## WRNexo (3'-5' exonuclease), Drosophila melanogaster

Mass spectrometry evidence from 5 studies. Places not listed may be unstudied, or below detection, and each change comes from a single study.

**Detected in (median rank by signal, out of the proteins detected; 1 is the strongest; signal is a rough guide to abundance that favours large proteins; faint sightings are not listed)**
- preblastoderm embryo extract  rank 1300 of 2500 (1 study)

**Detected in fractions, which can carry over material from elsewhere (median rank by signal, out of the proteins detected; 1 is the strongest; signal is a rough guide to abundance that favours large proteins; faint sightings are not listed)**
- embryo, nucleus  rank 460 of 3600 (1 study)
- Kc167 cells, nucleus  rank 1100 of 3600 (1 study)

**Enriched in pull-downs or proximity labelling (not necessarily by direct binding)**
- meta-loop anchor L24_A28 DNA vs control DNA pull-down — DNA pull-downs of in vitro assembled chromatin from Drosophila melanogaster embryo extract incubated with adult head nuclear extract — 2.2× (n=3)
- double-stranded ISD vs single-stranded ISD DNA — nucleic acid affinity pull-downs from lysates of Drosophila melanogaster S2 cells — 180× (n=3)
- double-stranded ISD vs single-stranded ISD DNA — nucleic acid affinity pull-downs from lysates of whole Drosophila melanogaster flies — 12× (n=3)